## Lipids of skeletal muscle mitochondria from sedentary control mice, positive-ion mode (1 to 303 of 606)

Mitochondria were isolated from the skeletal muscle of sedentary adult male mice by protease (nagarse) digestion and differential centrifugation. Their lipids were extracted with chloroform–methanol and measured by reversed-phase liquid chromatography–mass spectrometry in positive-ion mode. These mice are the control littermates in a study of muscle-specific deletion of NAMPT, the rate-limiting enzyme of NAD+ salvage. They carry the floxed Nampt allele but no Cre, and like the knockouts they were given tamoxifen.

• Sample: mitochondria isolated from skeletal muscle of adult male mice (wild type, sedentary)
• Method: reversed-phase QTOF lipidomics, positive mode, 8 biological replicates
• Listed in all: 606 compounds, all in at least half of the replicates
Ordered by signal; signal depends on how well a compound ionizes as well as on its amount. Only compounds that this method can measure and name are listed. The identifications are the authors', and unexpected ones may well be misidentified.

| Rank | Metabolite | Seen in |
| --- | --- | --- |
| 1 | PC 34:2 | 8/8 |
| 2 | PC 36:4 | 8/8 |
| 3 | PC 18:0_22:6 | 8/8 |
| 4 | PC 36:2 | 8/8 |
| 5 | TG 16:1_18:1_18:1 | 8/8 |
| 6 | TG 16:1_18:1_20:2 | 8/8 |
| 7 | TG 16:0_18:1_18:1 | 8/8 |
| 8 | TG 16:1_18:1_20:1 | 8/8 |
| 9 | PC 18:0_18:1 | 8/8 |
| 10 | PC 38:6 | 8/8 |
| 11 | PC 36:5 | 8/8 |
| 12 | PE 18:0_20:4 | 8/8 |
| 13 | PC 36:3 | 8/8 |
| 14 | PE 18:0_22:6 | 8/8 |
| 15 | PC 16:0_20:3 | 8/8 |
| 16 | PC 16:0_16:0 | 8/8 |
| 17 | PC 14:0_22:6 | 8/8 |
| 18 | PC 16:1_18:2 | 8/8 |
| 19 | PC 18:1_22:6 | 8/8 |
| 20 | TG 16:0_16:0_18:1 | 8/8 |
| 21 | PE 18:2_22:6 | 8/8 |
| 22 | PC 38:5 | 8/8 |
| 23 | LPC 16:0 | 8/8 |
| 24 | PC 38:7 | 8/8 |
| 25 | TG 16:1_18:2_18:2 | 8/8 |
| 26 | LPC 18:0 | 8/8 |
| 27 | PE 18:0_18:2 | 8/8 |
| 28 | TG 16:0_18:1_20:1 | 8/8 |
| 29 | PC 32:1 | 8/8 |
| 30 | PC 16:0_22:4 | 8/8 |
| 31 | Cer 18:1;O2/18:0 | 8/8 |
| 32 | TG 16:0_18:0_18:1 | 8/8 |
| 33 | PE O-16:1_22:6 | 8/8 |
| 34 | PC 32:2 | 8/8 |
| 35 | SM 36:1;O2 | 8/8 |
| 36 | PC 38:3 | 8/8 |
| 37 | DG 18:0_20:4 | 8/8 |
| 38 | PE O-18:1_22:6 | 8/8 |
| 39 | SM 20:1;O2/21:0 | 8/8 |
| 40 | TG 16:1_18:2_20:3 | 8/8 |
| 41 | PC O-34:1 | 8/8 |
| 42 | PE 40:4 | 8/8 |
| 43 | PC 34:0 | 8/8 |
| 44 | PC 18:3_22:6 | 8/8 |
| 45 | PE 38:5 | 8/8 |
| 46 | PE 16:0_22:6 | 8/8 |
| 47 | PE O-18:1_18:1 | 8/8 |
| 48 | PE 16:0_22:5 | 8/8 |
| 49 | PE 18:1_22:6 | 8/8 |
| 50 | PC 40:4 | 8/8 |
| 51 | PE 22:5_22:5 | 8/8 |
| 52 | TG 18:1_18:1_20:4 | 8/8 |
| 53 | PS 40:6 | 8/8 |
| 54 | PC 42:1 | 8/8 |
| 55 | TG 16:0_17:1_18:1 | 8/8 |
| 56 | TG 18:1_18:2_18:2 | 8/8 |
| 57 | TG 17:1_18:1_18:1 | 8/8 |
| 58 | PE O-18:1_22:4 | 8/8 |
| 59 | SM 34:1;O2 | 8/8 |
| 60 | PE 18:0_18:1 | 8/8 |
| 61 | TG 16:0_16:0_18:0 | 8/8 |
| 62 | PC 34:4 | 8/8 |
| 63 | PE O-16:1_22:5 | 8/8 |
| 64 | TG 18:1_18:1_20:1 | 8/8 |
| 65 | TG 16:1_17:1_18:1 | 8/8 |
| 66 | PE 18:0_22:5 | 8/8 |
| 67 | PS 16:0_22:6 | 8/8 |
| 68 | PC 30:1 | 8/8 |
| 69 | PC 40:7 | 8/8 |
| 70 | PC 38:2 | 8/8 |
| 71 | PC 32:3 | 8/8 |
| 72 | PE 18:3_22:6 | 8/8 |
| 73 | SM 42:3;O2 | 8/8 |
| 74 | PC 13:0_22:4 | 8/8 |
| 75 | HexCer 18:1;O2/22:0;O | 8/8 |
| 76 | PC 13:0_24:5 | 8/8 |
| 77 | TG 14:0_16:0_18:0 | 8/8 |
| 78 | TG 17:0_18:1_18:1 | 8/8 |
| 79 | PE O-18:2_16:0 | 8/8 |
| 80 | PE 19:0_22:6 | 8/8 |
| 81 | PC 14:0_21:1 | 8/8 |
| 82 | PE O-18:1_22:5 | 8/8 |
| 83 | PE O-18:2_18:1 | 8/8 |
| 84 | PC O-38:7 | 8/8 |
| 85 | PE O-16:1_22:4 | 8/8 |
| 86 | PC 40:1 | 8/8 |
| 87 | TG 17:1_18:1_18:2 | 8/8 |
| 88 | TG 16:0_18:0_20:1 | 8/8 |
| 89 | TG 18:1_18:2_20:1 | 8/8 |
| 90 | TG 16:0_18:2_20:4 | 8/8 |
| 91 | PC 14:0_19:1 | 8/8 |
| 92 | DG 18:0_20:3 | 8/8 |
| 93 | Cer 18:1;O2/24:0 | 8/8 |
| 94 | TG 15:0_16:0_18:1 | 8/8 |
| 95 | PE 42:8 | 8/8 |
| 96 | DG 16:0_18:1 | 8/8 |
| 97 | TG 14:0_16:1_16:1 | 8/8 |
| 98 | PC 13:0_24:4 | 8/8 |
| 99 | TG 18:0_18:1_20:1 | 8/8 |
| 100 | TG 16:0_16:1_17:1 | 8/8 |
| 101 | PC O-32:1 | 8/8 |
| 102 | DG 18:0_22:6 | 8/8 |
| 103 | HexCer 18:1;O2/22:0 | 8/8 |
| 104 | TG 16:0_18:1_22:4 | 6/8 |
| 105 | SM 42:1;O2 | 8/8 |
| 106 | TG 16:0_17:0_18:1 | 8/8 |
| 107 | PC 38:1 | 8/8 |
| 108 | PC 14:0_21:2 | 8/8 |
| 109 | PE 34:2 | 8/8 |
| 110 | TG 18:1_18:2_20:4 | 8/8 |
| 111 | DG 18:1_18:1 | 8/8 |
| 112 | PI 38:5 | 8/8 |
| 113 | PC O-38:6 | 8/8 |
| 114 | PC 36:6 | 8/8 |
| 115 | PE 40:6 | 8/8 |
| 116 | PC 15:1_24:6 | 8/8 |
| 117 | Cer 18:1;O2/22:0 | 8/8 |
| 118 | PC O-36:5 | 8/8 |
| 119 | PC 19:0_18:2 | 8/8 |
| 120 | PC 15:1_24:3 | 8/8 |
| 121 | PC 16:0_21:1 | 8/8 |
| 122 | SM 18:1;O2/21:0 | 8/8 |
| 123 | PE O-18:1_18:2 | 7/8 |
| 124 | TG 16:0_16:1_20:4 | 8/8 |
| 125 | PC 22:6_22:6 | 8/8 |
| 126 | PE 38:3 | 8/8 |
| 127 | TG 16:0_18:0_18:0 | 8/8 |
| 128 | PC 40:5 | 8/8 |
| 129 | PE 40:7 | 8/8 |
| 130 | SM 40:0;O2 | 8/8 |
| 131 | PS 22:5_22:5 | 8/8 |
| 132 | PE 36:3 | 8/8 |
| 133 | PC O-34:3 | 8/8 |
| 134 | SM 42:4;O2 | 8/8 |
| 135 | DG 18:1_18:2 | 8/8 |
| 136 | PE O-18:1_20:4 | 8/8 |
| 137 | TG 16:1_18:1_22:6 | 8/8 |
| 138 | TG 18:1_18:2_19:1 | 8/8 |
| 139 | Cer 18:1;O2/23:0 | 8/8 |
| 140 | PE O-18:1_16:0 | 8/8 |
| 141 | PC 17:0_16:2 | 8/8 |
| 142 | TG 16:0_16:0_22:6 | 8/8 |
| 143 | PE 18:2_22:5 | 8/8 |
| 144 | PE 16:0_18:1 | 8/8 |
| 145 | PC 15:0_16:0 | 8/8 |
| 146 | PC 15:0_16:1 | 8/8 |
| 147 | SM 42:0;O2 | 8/8 |
| 148 | PG 34:1 | 8/8 |
| 149 | HexCer 18:1;O2/23:0;O | 8/8 |
| 150 | PC 28:0 | 8/8 |
| 151 | LPC 18:2 | 7/8 |
| 152 | HexCer 18:0;O2/24:0 | 8/8 |
| 153 | PC 22:5_22:5 | 8/8 |
| 154 | TG 18:1_18:1_22:4 | 8/8 |
| 155 | SM 38:1;O2 | 8/8 |
| 156 | TG 18:1_20:1_20:1 | 8/8 |
| 157 | PC 15:1_26:5 | 8/8 |
| 158 | PE O-16:1_20:4 | 8/8 |
| 159 | LPC 22:6 | 8/8 |
| 160 | TG 16:0_18:1_19:0 | 8/8 |
| 161 | PE 34:0 | 8/8 |
| 162 | PE O-20:1_22:6 | 8/8 |
| 163 | LPC 20:4 | 8/8 |
| 164 | LPE 18:0 | 8/8 |
| 165 | DG 16:0_16:0 | 8/8 |
| 166 | TG O-20:2_16:0_16:0 | 8/8 |
| 167 | TG 18:2_18:2_18:3 | 8/8 |
| 168 | SM 20:1;O2/17:0 | 8/8 |
| 169 | DG 16:0_18:2 | 8/8 |
| 170 | TG 18:1_18:1_19:0 | 8/8 |
| 171 | PC 42:2 | 8/8 |
| 172 | TG 14:0_16:0_16:0 | 8/8 |
| 173 | PE 22:1_22:6 | 8/8 |
| 174 | TG 16:1_18:2_18:3 | 8/8 |
| 175 | TG 16:1_16:1_17:1 | 8/8 |
| 176 | TG O-18:1_16:0_16:0 | 8/8 |
| 177 | PE 17:0_22:6 | 8/8 |
| 178 | PC O-34:0 | 8/8 |
| 179 | TG 16:1_17:1_18:2 | 8/8 |
| 180 | TG 16:0_18:2_20:5 | 8/8 |
| 181 | PC 16:3_26:6 | 8/8 |
| 182 | TG 14:1_16:1_18:2 | 8/8 |
| 183 | PC O-32:0 | 8/8 |
| 184 | PC 22:5_22:6 | 8/8 |
| 185 | PC 17:0_20:4 | 8/8 |
| 186 | HexCer 18:1;O2/20:0;O | 8/8 |
| 187 | PI 38:3 | 8/8 |
| 188 | DG 18:0_22:4 | 8/8 |
| 189 | TG 14:1_16:1_16:1 | 8/8 |
| 190 | DG 18:1_20:4 | 8/8 |
| 191 | TG 16:0_16:0_22:3 | 8/8 |
| 192 | PC O-38:5 | 8/8 |
| 193 | PC 40:6 | 8/8 |
| 194 | PS 42:1 | 7/8 |
| 195 | LPC 18:1 | 8/8 |
| 196 | PE 22:6_22:6 | 8/8 |
| 197 | PE 36:4 | 8/8 |
| 198 | PC 40:8 | 8/8 |
| 199 | DG 18:0_22:5 | 8/8 |
| 200 | PE 42:6 | 8/8 |
| 201 | PE 42:5 | 8/8 |
| 202 | PC 19:1_16:2 | 8/8 |
| 203 | PE 36:5 | 8/8 |
| 204 | PE 40:5 | 7/8 |
| 205 | PS 40:7 | 8/8 |
| 206 | PC 30:2 | 8/8 |
| 207 | HexCer 18:1;O2/20:0 | 8/8 |
| 208 | LPC 20:0 | 8/8 |
| 209 | HexCer 18:1;O2/24:1;O | 8/8 |
| 210 | PE 42:1 | 8/8 |
| 211 | PE 38:1 | 8/8 |
| 212 | TG 4:0_16:0_18:1 | 8/8 |
| 213 | PC 8:0_30:4 | 8/8 |
| 214 | PC 42:6 | 8/8 |
| 215 | TG 16:0_18:1_24:1 | 8/8 |
| 216 | HexCer 18:0;O2/22:0 | 8/8 |
| 217 | PC 36:0 | 8/8 |
| 218 | PI 36:4 | 8/8 |
| 219 | TG 16:0_16:0_19:0 | 8/8 |
| 220 | DG 18:0_18:1 | 8/8 |
| 221 | LPE 22:6 | 8/8 |
| 222 | TG 16:0_18:1_22:0 | 8/8 |
| 223 | PE 19:0_18:4 | 8/8 |
| 224 | DG 16:0_18:0 | 8/8 |
| 225 | PE 34:3 | 8/8 |
| 226 | PE 38:2 | 7/8 |
| 227 | TG 16:0_18:1_22:5 | 8/8 |
| 228 | PE 19:0_18:2 | 8/8 |
| 229 | SM 20:1;O2/15:0 | 8/8 |
| 230 | SM 38:0;O2 | 8/8 |
| 231 | SM 34:2;O2 | 8/8 |
| 232 | PC O-36:1 | 8/8 |
| 233 | PS 40:5 | 8/8 |
| 234 | LPC 19:0 | 8/8 |
| 235 | PS 42:8 | 8/8 |
| 236 | HexCer 18:1;O2/24:2 | 8/8 |
| 237 | TG 18:1_20:1_20:3 | 8/8 |
| 238 | PE 16:2_22:5 | 8/8 |
| 239 | PE 20:5_22:6 | 8/8 |
| 240 | TG 17:1_18:2_18:2 | 8/8 |
| 241 | PC 32:0 | 8/8 |
| 242 | Cer 18:1;O2/17:0 | 8/8 |
| 243 | DG 16:0_20:4 | 8/8 |
| 244 | LPC 16:1 | 8/8 |
| 245 | PC 17:0_24:1 | 8/8 |
| 246 | PE 19:2_20:5 | 8/8 |
| 247 | TG O-20:1_16:0_16:0 | 8/8 |
| 248 | PS 40:8 | 8/8 |
| 249 | PC 20:5_22:6 | 8/8 |
| 250 | PE 40:3 | 8/8 |
| 251 | PE O-40:5 | 8/8 |
| 252 | TG 16:1_18:2_20:4 | 8/8 |
| 253 | TG 18:1_18:2_22:1 | 8/8 |
| 254 | HexCer 18:1;O2/24:0 | 8/8 |
| 255 | PC O-40:8 | 8/8 |
| 256 | PC O-34:2 | 8/8 |
| 257 | PS 40:1 | 8/8 |
| 258 | PC O-36:4 | 8/8 |
| 259 | SM 34:1;O3 | 8/8 |
| 260 | Cer 18:1;O2/19:0 | 8/8 |
| 261 | Cer 18:2;O2/24:1 | 8/8 |
| 262 | PC 21:1_20:3 | 8/8 |
| 263 | DG 16:0_16:1 | 8/8 |
| 264 | PC 24:1_18:5 | 8/8 |
| 265 | PC 32:4 | 8/8 |
| 266 | PC 19:0_15:1 | 8/8 |
| 267 | TG 18:1_18:2_22:5 | 8/8 |
| 268 | PC 21:0_18:5 | 8/8 |
| 269 | PE O-18:1_20:1 | 8/8 |
| 270 | SM 36:0;O2 | 8/8 |
| 271 | TG O-18:1_16:0_18:2 | 8/8 |
| 272 | PE O-18:2_18:2 | 8/8 |
| 273 | TG 17:1_17:1_19:1 | 8/8 |
| 274 | PE O-18:2_22:5 | 7/8 |
| 275 | TG 16:1_16:1_20:4 | 6/8 |
| 276 | PC 40:3 | 8/8 |
| 277 | SM 40:2;O2 | 5/8 |
| 278 | SM 42:1;O3 | 8/8 |
| 279 | PS 18:0_18:1 | 8/8 |
| 280 | DG 16:0_22:6 | 8/8 |
| 281 | SM 42:2;O2 | 8/8 |
| 282 | PE O-16:1_16:0 | 8/8 |
| 283 | PE 38:8 | 8/8 |
| 284 | PE 42:7 | 8/8 |
| 285 | PC 14:0_19:0 | 8/8 |
| 286 | HBMP 18:2_22:1_12:0 | 8/8 |
| 287 | TG 4:0_18:1_18:2 | 8/8 |
| 288 | PE 21:0_18:5 | 8/8 |
| 289 | PG 36:3 | 8/8 |
| 290 | SM 20:1;O2/13:0 | 8/8 |
| 291 | TG 18:2_18:2_20:4 | 8/8 |
| 292 | PC 38:8 | 5/8 |
| 293 | TG 16:0_18:1_18:2 | 8/8 |
| 294 | PC 23:0_18:5 | 8/8 |
| 295 | TG 18:2_18:2_19:1 | 8/8 |
| 296 | HexCer 20:1;O2/24:0;O | 8/8 |
| 297 | PE 44:6 | 8/8 |
| 298 | PC 34:1 | 7/8 |
| 299 | PI 38:6 | 8/8 |
| 300 | PE O-16:1_22:3 | 8/8 |
| 301 | TG 10:0_16:1_16:1 | 8/8 |
| 302 | TG 18:1_18:1_24:1 | 8/8 |
| 303 | PE 44:5 | 8/8 |

Phosphatidylcholines rank highest, and many of the leading phosphatidylcholines and phosphatidylethanolamines carry docosahexaenoic (22:6) or arachidonic (20:4) chains, which fits the polyunsaturated membranes typical of muscle. Triacylglycerols also rank high, most likely from lipid droplets or intermuscular fat that co-sediment with a crude mitochondrial fraction rather than from the organelle membranes themselves. Cardiolipin, the signature mitochondrial lipid, ionizes poorly in positive mode and does not appear in this list.